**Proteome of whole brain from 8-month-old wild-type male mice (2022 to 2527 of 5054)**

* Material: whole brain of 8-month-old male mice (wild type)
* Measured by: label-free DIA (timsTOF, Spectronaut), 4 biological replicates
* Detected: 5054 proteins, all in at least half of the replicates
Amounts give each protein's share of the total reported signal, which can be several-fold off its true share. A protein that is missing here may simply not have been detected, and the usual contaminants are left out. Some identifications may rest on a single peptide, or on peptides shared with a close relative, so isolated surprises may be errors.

rank	symbol	description	share (ppm)
2022	Armc10	Armadillo repeat-containing protein 10	54
2023	Coq9	Ubiquinone biosynthesis protein COQ9, mitochondrial	54
2024	Adsl	Adenylosuccinate lyase	54
2025	Pmpcb	Mitochondrial-processing peptidase subunit beta	54
2026	Gnb4	Guanine nucleotide-binding protein subunit beta-4	54
2027	Slc30a9	Proton-coupled zinc antiporter SLC30A9, mitochondrial	54
2028	Eif4a3	Eukaryotic initiation factor 4A-III	54
2029	Faah	Fatty-acid amide hydrolase 1	54
2030	Cadps2	Calcium-dependent secretion activator 2	54
2031	Isoc2a	Isochorismatase domain-containing protein 2A	54
2032	Ociad2	OCIA domain-containing protein 2	54
2033	Dip2c	Dip2c protein	54
2034	Vps53	Vacuolar protein sorting-associated protein 53 homolog	54
2035	Dazap1	DAZ-associated protein 1	54
2036	Nid2	Nidogen-2	54
2037	Pycr3	Pyrroline-5-carboxylate reductase 3	54
2038	Tbc1d17	TBC1 domain family member 17	53
2039	Nup54	Nuclear pore complex protein Nup54	53
2040	Bcam	Basal cell adhesion molecule	53
2041	Grm1	Metabotropic glutamate receptor 1	53
2042	Mpc2	Mitochondrial pyruvate carrier 2	53
2043	Pithd1	PITH domain-containing protein 1	53
2044	Trim32	E3 ubiquitin-protein ligase TRIM32	53
2045	Flii	Protein flightless-1 homolog	53
2046	Pak2	Serine/threonine-protein kinase PAK 2	53
2047	Sec13	Protein SEC13 homolog	53
2048	Vps13a	Intermembrane lipid transfer protein VPS13A	53
2049	Hdgfl3	Hepatoma-derived growth factor-related protein 3	53
2050	Trim9	E3 ubiquitin-protein ligase TRIM9	53
2051	S100a13	Protein S100-A13	53
2052	Ube2z	Ubiquitin-conjugating enzyme E2 Z	53
2053	Fhl1	Four and a half LIM domains protein 1	53
2054	Efl1	Elongation factor-like GTPase 1	53
2055	Pdk1	[Pyruvate dehydrogenase (acetyl-transferring)] kinase isozyme 1, mitochondrial	53
2056	Fry	Protein furry homolog	53
2057	L2hgdh	L-2-hydroxyglutarate dehydrogenase, mitochondrial	53
2058	Rpl10	Large ribosomal subunit protein uL16	53
2059	Dnaja3	DnaJ homolog subfamily A member 3, mitochondrial	53
2060	Dab2ip	Disabled homolog 2-interacting protein	53
2061	M6pr	Cation-dependent mannose-6-phosphate receptor	53
2062	Ethe1	Persulfide dioxygenase ETHE1, mitochondrial	53
2063	Mdp1	Magnesium-dependent phosphatase 1	53
2064	Ttll12	Tubulin--tyrosine ligase-like protein 12	53
2065	Gm49510	Predicted gene, 49510	53
2066	Scp2	Sterol carrier protein 2	53
2067	Traf3	TNF receptor-associated factor 3	53
2068	Plppr4	Phospholipid phosphatase-related protein type 4	52
2069	Cspg4	Chondroitin sulfate proteoglycan 4	52
2070	Faf2	FAS-associated factor 2	52
2071	Myg1	MYG1 exonuclease	52
2072	Plbd2	Putative phospholipase B-like 2	52
2073	Ubxn1	UBX domain-containing protein 1	52
2074	Kpna3	Importin subunit alpha-4	52
2075	Exoc1	Exocyst complex component 1	52
2076	Fam120c	Constitutive coactivator of PPAR-gamma-like protein 2	52
2077	Stxbp6	Syntaxin-binding protein 6	52
2078	Arf5	ADP-ribosylation factor 5	52
2079	Mettl26	Methyltransferase-like 26	52
2080	Hmgcs1	Hydroxymethylglutaryl-CoA synthase, cytoplasmic	52
2081	Gm43738	Predicted gene 43738	52
2082	Map2k6	Dual specificity mitogen-activated protein kinase kinase 6	52
2083	Puf60	Poly(U)-binding-splicing factor PUF60	52
2084	Sart3	Spliceosome associated factor 3, U4/U6 recycling protein	51
2085	Lcp1	Plastin-2	51
2086	Bcr	Breakpoint cluster region protein	51
2087	Man2c1	Alpha-mannosidase 2C1	51
2088	Sgtb	Small glutamine-rich tetratricopeptide repeat-containing protein beta	51
2089	Prxl2b	Prostamide/prostaglandin F synthase	51
2090	Inf2	Inverted formin-2	51
2091	Rasgrf1	Ras-specific guanine nucleotide-releasing factor 1	51
2092	Phpt1	14 kDa phosphohistidine phosphatase	51
2093	Bcs1l	Mitochondrial chaperone BCS1	51
2094	Ankrd29	Ankyrin repeat domain 29	51
2095	Psmd8	26S proteasome non-ATPase regulatory subunit 8	51
2096	Plcl2	Inactive phospholipase C-like protein 2	51
2097	Hcn2	Potassium/sodium hyperpolarization-activated cyclic nucleotide-gated channel 2	51
2098	Snu13	NHP2-like protein 1	51
2099	Eci2	Enoyl-CoA delta isomerase 2	51
2100	Cdv3	Protein CDV3	51
2101	Diaph1	Protein diaphanous homolog 1	51
2102	Vbp1	Prefoldin subunit 3	51
2103	Ces1c	Carboxylesterase 1C	51
2104	Acbd6	Acyl-CoA-binding domain-containing protein 6	51
2105	Exoc3	Exocyst complex component 3	51
2106	Vta1	Vacuolar protein sorting-associated protein VTA1 homolog	51
2107	Gmppb	Mannose-1-phosphate guanylyltransferase catalytic subunit beta	51
2108	Larp1	La-related protein 1	51
2109	Slc38a3	Sodium-coupled neutral amino acid transporter 3	51
2110	Cnbp	CCHC-type zinc finger nucleic acid binding protein	51
2111	Vps50	Syndetin	51
2112	Uba5	Ubiquitin-like modifier-activating enzyme 5	51
2113	Aimp1	Aminoacyl tRNA synthase complex-interacting multifunctional protein 1	51
2114	Prkaca	cAMP-dependent protein kinase catalytic subunit alpha	51
2115	Ppp1r1a	Protein phosphatase 1 regulatory subunit 1A	50
2116	Csnk1d	Casein kinase I isoform delta	50
2117	Aldh3b1	Aldehyde dehydrogenase family 3 member B1	50
2118	Ptprn	Receptor-type tyrosine-protein phosphatase-like N	50
2119	Mtmr2	Phosphatidylinositol-3,5-bisphosphate 3-phosphatase MTMR2	50
2120	Grm7	Metabotropic glutamate receptor 7	50
2121	Eif4a1	Eukaryotic initiation factor 4A-I	50
2122	Reps2	RalBP1-associated Eps domain-containing protein 2	50
2123	Aarsd1	Alanyl-tRNA editing protein Aarsd1	50
2124	Camk1d	Calcium/calmodulin-dependent protein kinase type 1D	50
2125	Apmap	Adipocyte plasma membrane-associated protein	50
2126	Mon2	Protein MON2 homolog	50
2127	Cldn11	Claudin-11	50
2128	Psmb3	Proteasome subunit beta type-3	50
2129	Coro2a	Coronin-2A	50
2130	Fxyd6	FXYD domain-containing ion transport regulator 6	50
2131	Tomm34	Mitochondrial import receptor subunit TOM34	50
2132	Ubqln1	Ubiquilin-1	50
2133	Fahd1	Oxaloacetate tautomerase FAHD1, mitochondrial	50
2134	Lztfl1	Leucine zipper transcription factor-like protein 1	50
2135	Capza1	F-actin-capping protein subunit alpha-1	50
2136	Ocrl	Inositol polyphosphate 5-phosphatase OCRL	50
2137	Abhd11	sn-1-specific diacylglycerol lipase ABHD11	50
2138	C3	Complement C3	50
2139	Cdc42ep4	Cdc42 effector protein 4	50
2140	Tnpo1	Transportin-1	50
2141	Cpt1a	Carnitine O-palmitoyltransferase 1, liver isoform	50
2142	Synj2bp	Synaptojanin-2-binding protein	50
2143	Rab22a	Ras-related protein Rab-22A	50
2144	Prmt5	Protein arginine N-methyltransferase 5	49
2145	Arfgef2	Brefeldin A-inhibited guanine nucleotide-exchange protein 2	49
2146	Rab23	Ras-related protein Rab-23	49
2147	Shmt2	Serine hydroxymethyltransferase, mitochondrial	49
2148	Rbbp7	Histone-binding protein RBBP7	49
2149	Hmgcl	Hydroxymethylglutaryl-CoA lyase, mitochondrial	49
2150	Ppp1r21	Protein phosphatase 1 regulatory subunit 21	49
2151	Rab6a	Ras-related protein Rab-6A	49
2152	Vipas39	Spermatogenesis-defective protein 39 homolog	49
2153	Gstk1	Glutathione S-transferase kappa 1	49
2154	Ttc19	Tetratricopeptide repeat protein 19, mitochondrial	49
2155	Ndufa11	NADH dehydrogenase [ubiquinone] 1 alpha subcomplex subunit 11	49
2156	Mtmr1	Phosphatidylinositol-3-phosphate phosphatase MTMR1	49
2157	Elavl3	ELAV-like protein 3	49
2158	Tceal3	Transcription elongation factor A protein-like 3	49
2159	Arhgef12	Rho guanine nucleotide exchange factor 12	49
2160	Trappc9	Trafficking protein particle complex subunit 9	49
2161	Ttn	Titin	49
2162	Bclaf1	Bcl-2-associated transcription factor 1	49
2163	Pfdn1	Prefoldin subunit 1	49
2164	Etf1	Eukaryotic peptide chain release factor subunit 1	49
2165	Dnajb1	DnaJ homolog subfamily B member 1	49
2166	Snx30	Sorting nexin-30	49
2167	Scamp1	Secretory carrier-associated membrane protein 1	49
2168	Nudt2	Bis(5'-nucleosyl)-tetraphosphatase [asymmetrical]	49
2169	Ube3c	Ubiquitin-protein ligase E3C	49
2170	Shisa7	Protein shisa-7	49
2171	Metap2	Methionine aminopeptidase 2	49
2172	Stim1	Stromal interaction molecule 1	49
2173	Ptges2	Prostaglandin E synthase 2	49
2174	Kif3a	Kinesin-like protein KIF3A	49
2175	Prpsap1	Phosphoribosyl pyrophosphate synthase-associated protein 1	49
2176	Nck2	Cytoplasmic protein NCK2	49
2177	Bcas3	BCAS3 microtubule associated cell migration factor	49
2178	Gabarapl2	Gamma-aminobutyric acid receptor-associated protein-like 2	49
2179	Oscp1	Protein OSCP1	49
2180	Dgkz	Diacylglycerol kinase	48
2181	Memo1	Protein MEMO1	48
2182	Lnpk	Endoplasmic reticulum junction formation protein lunapark	48
2183	Wnk2	Non-specific serine/threonine protein kinase	48
2184	Sec24b	Sec24-related gene family, member B (S. cerevisiae)	48
2185	Dgki	Diacylglycerol kinase iota	48
2186	Cstb	Cystatin-B	48
2187	Macroh2a2	Core histone macro-H2A.2	48
2188	Spta1	Spectrin alpha chain, erythrocytic 1	48
2189	Stx6	Syntaxin-6	48
2190	Agpat3	1-acyl-sn-glycerol-3-phosphate acyltransferase gamma	48
2191	Prex1	Phosphatidylinositol 3,4,5-trisphosphate-dependent Rac exchanger 1 protein	48
2192	Olfm1	Noelin	48
2193	Arpp19	cAMP-regulated phosphoprotein 19	48
2194	Chmp4b	Charged multivesicular body protein 4b	48
2195	Eif6	Eukaryotic translation initiation factor 6	48
2196	Rps27l	Small ribosomal subunit protein eS27-like	48
2197	Rbfox2	RNA binding protein fox-1 homolog 2	48
2198	Camsap3	Calmodulin-regulated spectrin-associated protein 3	48
2199	Them6	Protein THEM6	48
2200	Plch2	Phosphoinositide phospholipase C	48
2201	RO60	RNA-binding protein Ro60	47
2202	Lgals1	Galectin-1	47
2203	Cnn3	Calponin-3	47
2204	Nln	Neurolysin, mitochondrial	47
2205	Adi1	Acireductone dioxygenase	47
2206	Ccdc136	Coiled-coil domain-containing protein 136	47
2207	Czib	CXXC motif containing zinc binding protein	47
2208	Niban2	Protein Niban 2	47
2209	Kiaa1549	UPF0606 protein KIAA1549	47
2210	Cfap36	Cilia- and flagella-associated protein 36	47
2211	Htra2	Serine protease HTRA2, mitochondrial	47
2212	Sparc	SPARC	47
2213	Pdpk1	3-phosphoinositide-dependent protein kinase 1	47
2214	Cyp2d22	Cytochrome P450 CYP2D22	47
2215	Rab39b	Ras-related protein Rab-39B	47
2216	Wipf3	WAS/WASL-interacting protein family member 3	47
2217	Zfr	Zinc finger RNA-binding protein	47
2218	Nop56	Nucleolar protein 56	46
2219	Ubap2l	Ubiquitin-associated protein 2-like	46
2220	Rcc1	Regulator of chromosome condensation	46
2221	Cluh	Clustered mitochondria protein homolog	46
2222	Prrt3	Proline-rich transmembrane protein 3	46
2223	Atcay	Caytaxin	46
2224	Pitpnc1	Cytoplasmic phosphatidylinositol transfer protein 1	46
2225	Tnpo3	Transportin-3	46
2226	Pgm3	Phosphoacetylglucosamine mutase	46
2227	Rab4b	Ras-related protein Rab-4B	46
2228	Tmed4	Transmembrane emp24 domain-containing protein 4	46
2229	Abhd14b	Protein ABHD14B	46
2230	Camsap2	Calmodulin-regulated spectrin-associated protein 2	46
2231	Ksr1	Kinase suppressor of Ras 1	46
2232	Acadsb	Short/branched chain specific acyl-CoA dehydrogenase, mitochondrial	46
2233	Snrnp70	U1 small nuclear ribonucleoprotein 70 kDa	46
2234	Wdr44	WD repeat-containing protein 44	46
2235	Capn1	Calpain-1 catalytic subunit	46
2236	Eri3	ERI1 exoribonuclease 3	46
2237	Brsk2	Serine/threonine-protein kinase BRSK2	46
2238	Rpl38	Large ribosomal subunit protein eL38	46
2239	Slmap	Sarcolemmal membrane-associated protein	46
2240	Ppp2r5b	Serine/threonine-protein phosphatase 2A 56 kDa regulatory subunit beta isoform	46
2241	Dhrs4	Dehydrogenase/reductase SDR family member 4	46
2242	Gcsh	Glycine cleavage system H protein, mitochondrial	45
2243	Nrdc	Nardilysin	45
2244	Tdrkh	Tudor and KH domain-containing protein	45
2245	Hnrnph3	Heterogeneous nuclear ribonucleoprotein H3	45
2246	Rbbp4	Histone-binding protein RBBP4	45
2247	Luzp1	Leucine zipper protein 1	45
2248	Lactb	Serine beta-lactamase-like protein LACTB, mitochondrial	45
2249	Th	Tyrosine 3-monooxygenase	45
2250	Denr	Density-regulated protein	45
2251	Bola2	BolA-like protein 2	45
2252	Golgb1	Golgi autoantigen, golgin subfamily b, macrogolgin 1	45
2253	Tomm40	Mitochondrial import receptor subunit TOM40 homolog	45
2254	Abcf2	ATP-binding cassette sub-family F member 2	45
2255	Grpel1	GrpE protein homolog 1, mitochondrial	45
2256	Magi1	Membrane-associated guanylate kinase, WW and PDZ domain-containing protein 1	45
2257	Csnk2a2	Casein kinase II subunit alpha'	45
2258	Prkaa1	5'-AMP-activated protein kinase catalytic subunit alpha-1	45
2259	Top1	DNA topoisomerase 1	45
2260	Uchl5	Ubiquitin carboxyl-terminal hydrolase isozyme L5	45
2261	Vps16	Vacuolar protein sorting-associated protein 16 homolog	45
2262	Eif3h	Eukaryotic translation initiation factor 3 subunit H	45
2263	Rab12	Ras-related protein Rab-12	45
2264	Anp32b	Acidic leucine-rich nuclear phosphoprotein 32 family member B	45
2265	Aprt	Adenine phosphoribosyltransferase	45
2266	Ddc	Aromatic-L-amino-acid decarboxylase	45
2267	Epha4	Ephrin type-A receptor 4	45
2268	Rhot2	Mitochondrial Rho GTPase 2	44
2269	Hdac11	Histone deacetylase 11	44
2270	Smarca2	SWI/SNF-related matrix-associated actin-dependent regulator of chromatin subfamily A member 2	44
2271	Elfn2	Protein phosphatase 1 regulatory subunit 29	44
2272	Purb	Transcriptional regulator protein Pur-beta	44
2273	Hectd1	HECT-type E3 ubiquitin transferase	44
2274	Armt1	Damage-control phosphatase ARMT1	44
2275	Ppp1cb	Serine/threonine-protein phosphatase PP1-beta catalytic subunit	44
2276	Dgkg	Diacylglycerol kinase gamma	44
2277	Ephx2	Bifunctional epoxide hydrolase 2	44
2278	Atp6ap1	V-type proton ATPase subunit S1	44
2279	Wipf2	WAS/WASL-interacting protein family member 2	44
2280	Serpina3n	Serine protease inhibitor A3N	44
2281	Rpl30	Large ribosomal subunit protein eL30	44
2282	Sub1	Activated RNA polymerase II transcriptional coactivator p15	44
2283	D430041D05Rik	RIKEN cDNA D430041D05 gene	44
2284	Mybbp1a	Myb-binding protein 1A	44
2285	Sf3a3	Splicing factor 3A subunit 3	44
2286	Ipo9	Importin-9	44
2287	Tial1	Nucleolysin TIAR	44
2288	Snrpa1	U2 small nuclear ribonucleoprotein A'	44
2289	Btbd8	BTB/POZ domain-containing protein 8	44
2290	Bola1	BolA-like protein 1	43
2291	Dnajc5	DnaJ homolog subfamily C member 5	43
2292	Akt1	RAC-alpha serine/threonine-protein kinase	43
2293	Nit1	Deaminated glutathione amidase	43
2294	Ralgapa1	Ral GTPase-activating protein subunit alpha-1	43
2295	Lmo7	LIM domain only 7	43
2296	Trim46	Tripartite motif-containing protein 46	43
2297	Dgkq	Diacylglycerol kinase theta	43
2298	Cygb	Cytoglobin	43
2299	Rad23a	UV excision repair protein RAD23	43
2300	Ergic1	Endoplasmic reticulum-Golgi intermediate compartment protein 1	43
2301	Abhd10	Palmitoyl-protein thioesterase ABHD10, mitochondrial	43
2302	Alyref	THO complex subunit 4	43
2303	Flad1	FAD synthase	43
2304	Trnt1	CCA tRNA nucleotidyltransferase 1, mitochondrial	43
2305	Pnpla8	Calcium-independent phospholipase A2-gamma	43
2306	Ighm	Immunoglobulin heavy constant mu	43
2307	Ppp6r3	Serine/threonine-protein phosphatase 6 regulatory subunit 3	43
2308	Isca2	Iron-sulfur cluster assembly 2 homolog, mitochondrial	43
2309	Mapk8ip3	C-Jun-amino-terminal kinase-interacting protein 3	43
2310	Adgrb1	Adhesion G protein-coupled receptor B1	43
2311	Chm	Rab proteins geranylgeranyltransferase component A 1	43
2312	Gmpr	GMP reductase 1	43
2313	Dmac2l	ATP synthase subunit s, mitochondrial	42
2314	Fam162a	Protein FAM162A	42
2315	Tmod1	Tropomodulin-1	42
2316	Mtfp1	Mitochondrial fission process protein 1	42
2317	Ensa	Alpha-endosulfine	42
2318	Tmem35a	Novel acetylcholine receptor chaperone	42
2319	Dgke	Diacylglycerol kinase epsilon	42
2320	Tbc1d10b	TBC1 domain family member 10B	42
2321	Atg2b	Autophagy-related protein 2 homolog B	42
2322	Col6a3	Collagen, type VI, alpha 3	42
2323	Suox	Sulfite oxidase, mitochondrial	42
2324	Mlec	Malectin	42
2325	Fkbp8	Peptidyl-prolyl cis-trans isomerase FKBP8	42
2326	Abhd6	Monoacylglycerol lipase ABHD6	42
2327	Abcd3	ATP-binding cassette sub-family D member 3	42
2328	Atp6v1g1	V-type proton ATPase subunit G 1	42
2329	Tra2b	Transformer-2 protein homolog beta	42
2330	Nova1	RNA-binding protein Nova-1	42
2331	Cacnb1	Calcium channel voltage-dependent subunit beta 1	42
2332	Cbx3	Cbx3 protein	42
2333	Daam1	Disheveled-associated activator of morphogenesis 1	42
2334	Myo1b	Unconventional myosin-Ib	42
2335	Ak2	Adenylate kinase 2, mitochondrial	42
2336	Synpr	Synaptoporin	42
2337	Txnrd2	Thioredoxin reductase 2, mitochondrial	42
2338	Lamtor1	Ragulator complex protein LAMTOR1	42
2339	Dock4	Dedicator of cytokinesis protein 4	42
2340	Prpf40a	Pre-mRNA-processing factor 40 homolog A	42
2341	Nrxn2	Neurexin-2	42
2342	Rpl18a	Large ribosomal subunit protein eL20	41
2343	Iqsec3	IQ motif and SEC7 domain-containing protein 3	41
2344	Kcnma1	BK channel	41
2345	Ranbp6	Ran-binding protein 6	41
2346	Epb41	Protein 4.1	41
2347	Copg2	Coatomer subunit gamma-2	41
2348	Ufc1	Ubiquitin-fold modifier-conjugating enzyme 1	41
2349	Ddi2	Protein DDI1 homolog 2	41
2350	Ciapin1	Anamorsin	41
2351	Tpm2	Tropomyosin beta chain	41
2352	Tusc2	Tumor suppressor candidate 2	41
2353	Lmtk3	Serine/threonine-protein kinase LMTK3	41
2354	Igsf21	Immunoglobulin superfamily member 21	41
2355	Fn1	Fibronectin	41
2356	Nploc4	Nuclear protein localization protein 4 homolog	41
2357	Prrt1	Proline-rich transmembrane protein 1	41
2358	Kifap3	Kinesin-associated protein 3	41
2359	Preb	Guanine nucleotide-exchange factor SEC12	41
2360	Ddhd2	Triacylglycerol hydrolase DDHD2	41
2361	Txndc5	Thioredoxin domain-containing protein 5	41
2362	Glrx5	Glutaredoxin-related protein 5, mitochondrial	41
2363	Gnal	Guanine nucleotide-binding protein G(olf) subunit alpha	41
2364	Arhgap21	Rho GTPase-activating protein 21	41
2365	Scarb2	Lysosome membrane protein 2	41
2366	Slc44a2	Choline transporter-like protein 2	40
2367	Hsdl2	Hydroxysteroid dehydrogenase-like protein 2	40
2368	Slc39a10	Zinc transporter ZIP10	40
2369	Camsap1	Calmodulin-regulated spectrin-associated protein 1	40
2370	Pycr2	Pyrroline-5-carboxylate reductase 2	40
2371	Hid1	Protein HID1	40
2372	Pcdh9	Protocadherin 9	40
2373	Thrap3	Thyroid hormone receptor-associated protein 3	40
2374	Stam2	Signal transducing adapter molecule 2	40
2375	Phkb	Phosphorylase b kinase regulatory subunit beta	40
2376	Dgkh	Diacylglycerol kinase	40
2377	Rpl28	Large ribosomal subunit protein eL28	40
2378	U2surp	U2 snRNP-associated SURP motif-containing protein	40
2379	Srpk2	SRSF protein kinase 2	40
2380	Slc6a5	Sodium- and chloride-dependent glycine transporter 2	40
2381	Tmem126a	Transmembrane protein 126A	40
2382	Hip1	Huntingtin-interacting protein 1	40
2383	Psmd14	26S proteasome non-ATPase regulatory subunit 14	40
2384	Gpsm1	G-protein-signaling modulator 1	40
2385	Kifbp	KIF-binding protein	40
2386	Scfd1	Sec1 family domain-containing protein 1	40
2387	Tbca	Tubulin-specific chaperone A	40
2388	Comt	Catechol O-methyltransferase	40
2389	Srp68	Signal recognition particle subunit SRP68	40
2390	Arhgap39	Rho GTPase-activating protein 39	40
2391	Agap1	Arf-GAP with GTPase, ANK repeat and PH domain-containing protein 1	40
2392	Fmnl1	Formin-like protein 1	40
2393	Usp10	Ubiquitin carboxyl-terminal hydrolase 10	39
2394	Atxn2l	Ataxin-2-like protein	39
2395	Nans	N-acetylneuraminate-9-phosphate synthase	39
2396	Eif3j2	Eukaryotic translation initiation factor 3 subunit J-B	39
2397	Tsc2	Tuberin	39
2398	Dnajb6	DnaJ homolog subfamily B member 6	39
2399	Nudt3	Diphosphoinositol polyphosphate phosphohydrolase 1	39
2400	Ccsap	Centriole, cilia and spindle-associated protein	39
2401	Nlrx1	NLR family member X1	39
2402	Inpp5f	Phosphatidylinositide phosphatase SAC2	39
2403	Armc6	Armadillo repeat-containing protein 6	39
2404	Atp6ap2	Renin receptor	39
2405	Clpb	Mitochondrial disaggregase	39
2406	Eipr1	EARP and GARP complex-interacting protein 1	39
2407	Fam114a2	Protein FAM114A2	39
2408	Golga3	Golgin subfamily A member 3	39
2409	Smpd3	Sphingomyelin phosphodiesterase 3	39
2410	Cdc5l	Cell division cycle 5-like protein	39
2411	Ppfia4	Liprin-alpha 4	39
2412	Tfrc	Transferrin receptor protein 1	39
2413	Dcun1d1	DCN1-like protein 1	39
2414	Syt3	Synaptotagmin-3	39
2415	Rbm3	RNA-binding protein 3	39
2416	Safb2	Scaffold attachment factor B2	39
2417	Ppm1b	Protein-serine/threonine phosphatase	38
2418	Pgs1	CDP-diacylglycerol--glycerol-3-phosphate 3-phosphatidyltransferase, mitochondrial	38
2419	Plcb3	1-phosphatidylinositol 4,5-bisphosphate phosphodiesterase beta-3	38
2420	Ephx1	Epoxide hydrolase 1	38
2421	Il1rapl1	Interleukin-1 receptor accessory protein-like 1	38
2422	Gnpda1	Glucosamine-6-phosphate deaminase 1	38
2423	Micu3	Calcium uptake protein 3, mitochondrial	38
2424	Limch1	LIM and calponin homology domains-containing protein 1	38
2425	Emc8	ER membrane protein complex subunit 8	38
2426	Washc2	WASH complex subunit 2	38
2427	Cpt2	Carnitine O-palmitoyltransferase 2, mitochondrial	38
2428	Bub3	Mitotic checkpoint protein BUB3	38
2429	Mmab	Corrinoid adenosyltransferase MMAB	38
2430	Adam11	Disintegrin and metalloproteinase domain-containing protein 11	38
2431	Snrpg	Small nuclear ribonucleoprotein G	38
2432	Hnrnpul1	Heterogeneous nuclear ribonucleoprotein U-like protein 1	38
2433	Gabrg2	Gamma-aminobutyric acid receptor subunit gamma-2	38
2434	Avl9	Late secretory pathway protein AVL9 homolog	38
2435	Mlf2	Myeloid leukemia factor 2	38
2436	Anxa4	Annexin A4	38
2437	Lama2	Laminin subunit alpha-2	38
2438	Rabgef1	Rab5 GDP/GTP exchange factor	38
2439	Ermp1	Endoplasmic reticulum metallopeptidase 1	38
2440	Tmem11	Transmembrane protein 11, mitochondrial	38
2441	Msra	Mitochondrial peptide methionine sulfoxide reductase	38
2442	Usp11	Ubiquitin carboxyl-terminal hydrolase 11	38
2443	Nudt16	U8 snoRNA-decapping enzyme	38
2444	Ube2d1	Ubiquitin-conjugating enzyme E2 D1	38
2445	Iscu	Iron-sulfur cluster assembly enzyme ISCU	38
2446	Eif3d	Eukaryotic translation initiation factor 3 subunit D	38
2447	Snap29	Synaptosomal-associated protein 29	38
2448	Ssr1	Translocon-associated protein subunit alpha	38
2449	Mark4	MAP/microtubule affinity-regulating kinase 4	38
2450	Mob4	MOB-like protein phocein	38
2451	Rab9b	Ras-related protein Rab-9B	38
2452	Mrps34	Small ribosomal subunit protein mS34	38
2453	Polr2a	DNA-directed RNA polymerase II subunit RPB1	37
2454	Ube2i	SUMO-conjugating enzyme UBC9	37
2455	Dis3l2	DIS3-like exonuclease 2	37
2456	Tnpo2	Transportin-2	37
2457	Dcaf7	DDB1- and CUL4-associated factor 7	37
2458	Mogs	Mannosyl-oligosaccharide glucosidase	37
2459	Ptpn9	Tyrosine-protein phosphatase non-receptor type 9	37
2460	Inpp5j	Phosphatidylinositol 4,5-bisphosphate 5-phosphatase A	37
2461	Nagk	N-acetyl-D-glucosamine kinase	37
2462	Rpl21	Large ribosomal subunit protein eL21	37
2463	Isoc1	Isochorismatase domain-containing protein 1	37
2464	Actl6b	Actin-like protein 6B	37
2465	Rps23	Small ribosomal subunit protein uS12	37
2466	Prelp	Prolargin	37
2467	Rgs14	Regulator of G-protein signaling 14	37
2468	Rdh14	Retinol dehydrogenase 14	37
2469	Vps25	Vacuolar protein-sorting-associated protein 25	37
2470	Dhdh	Trans-1,2-dihydrobenzene-1,2-diol dehydrogenase	37
2471	Ap3s2	AP-3 complex subunit sigma-2	37
2472	Dynll2	Dynein light chain 2, cytoplasmic	37
2473	Dap3	Small ribosomal subunit protein mS29	37
2474	Fgf1	Fibroblast growth factor 1	37
2475	Smcr8	Guanine nucleotide exchange protein SMCR8	37
2476	Nop58	Nucleolar protein 58	37
2477	Q8C3W1	Uncharacterized protein C1orf198 homolog	37
2478	Pdp1	[Pyruvate dehydrogenase [acetyl-transferring]]-phosphatase 1, mitochondrial	37
2479	Atxn2	Ataxin-2	37
2480	Eif2s2	Eukaryotic translation initiation factor 2 subunit 2	37
2481	Hsdl1	Inactive hydroxysteroid dehydrogenase-like protein 1	37
2482	Slc30a3	Probable proton-coupled zinc antiporter SLC30A3	37
2483	Rnf14	E3 ubiquitin-protein ligase RNF14	37
2484	Osbpl6	Oxysterol-binding protein	37
2485	Clic1	Chloride intracellular channel protein 1	37
2486	Utrn	Utrophin	37
2487	Lama1	Laminin subunit alpha-1	37
2488	Sema7a	Semaphorin-7A	37
2489	Dtymk	Thymidylate kinase	37
2490	Itih3	Inter-alpha-trypsin inhibitor heavy chain H3	37
2491	Crip2	Cysteine-rich protein 2	37
2492	Pdcd10	Programmed cell death protein 10	36
2493	Dag1	Dystroglycan 1	36
2494	Cul4a	Cullin-4A	36
2495	Wipi2	WD repeat domain phosphoinositide-interacting protein 2	36
2496	Dpy30	Protein dpy-30 homolog	36
2497	Wasf2	Actin-binding protein WASF2	36
2498	Cpsf6	Cleavage and polyadenylation specificity factor subunit 6	36
2499	Fmn2	Formin-2	36
2500	Arrb1	Beta-arrestin-1	36
2501	Enah	Protein enabled homolog	36
2502	Adprs	ADP-ribosylhydrolase ARH3	36
2503	Impdh2	Inosine-5'-monophosphate dehydrogenase 2	36
2504	Gbe1	1,4-alpha-glucan-branching enzyme	36
2505	Luc7l2	Putative RNA-binding protein Luc7-like 2	36
2506	Ndufaf4	NADH dehydrogenase [ubiquinone] 1 alpha subcomplex assembly factor 4	36
2507	Ccar1	Cell division cycle and apoptosis regulator protein 1	36
2508	Arhgef11	Rho guanine nucleotide exchange factor (GEF) 11	36
2509	Sar1b	Small COPII coat GTPase SAR1B	36
2510	Sap18	Histone deacetylase complex subunit SAP18	36
2511	Pls1	Plastin-1	36
2512	Armc8	Armadillo repeat-containing protein 8	36
2513	Igsf9b	Protein turtle homolog B	36
2514	Arhgap23	Rho GTPase-activating protein 23	36
2515	Taok2	Serine/threonine-protein kinase TAO2	36
2516	Spg7	Mitochondrial inner membrane m-AAA protease component paraplegin	36
2517	Kng1	Kininogen-1	36
2518	Endog	Endonuclease G, mitochondrial	36
2519	Ech1	Delta(3,5)-Delta(2,4)-dienoyl-CoA isomerase, mitochondrial	36
2520	Pnpt1	Polyribonucleotide nucleotidyltransferase 1, mitochondrial	36
2521	Washc5	WASH complex subunit 5	36
2522	Pde4b	Phosphodiesterase	36
2523	Adck1	AarF domain-containing protein kinase 1	36
2524	Gorasp2	Golgi reassembly-stacking protein 2	36
2525	Gabarapl1	Gamma-aminobutyric acid receptor-associated protein-like 1	36
2526	Naca	Nascent polypeptide-associated complex subunit alpha, muscle-specific form	35
2527	Fnta	Protein farnesyltransferase/geranylgeranyltransferase type-1 subunit alpha	35